== vel (non-specific serine/threonine protein kinase) in Neurospora crassa ==

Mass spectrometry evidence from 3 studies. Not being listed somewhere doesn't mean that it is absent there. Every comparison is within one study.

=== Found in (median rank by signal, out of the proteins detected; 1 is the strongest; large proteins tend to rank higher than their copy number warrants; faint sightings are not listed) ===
- mycelium; #690 of 3600 (1 study)
- cultured cells; #760 of 3200 (2 studies, 640 to 870)
- conidia; #1700 of 3600 (1 study)